Aggregatibacter aphrophilus 30S ribosomal protein S17 (rpsQ)

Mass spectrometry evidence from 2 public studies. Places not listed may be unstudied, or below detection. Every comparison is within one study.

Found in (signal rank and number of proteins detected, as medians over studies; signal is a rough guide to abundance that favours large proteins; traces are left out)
• cultured cells | no. 230 of 1600 (1 study)
• HGEK-16 gingival keratinocytes (Homo sapiens with Aggregatibacter aphrophilus with Aggregatibacter actinomycetemcomitans) | no. 750 of 3300 (1 study)
• HGEK-16 gingival keratinocytes (Homo sapiens with Aggregatibacter aphrophilus) | no. 890 of 3300 (1 study)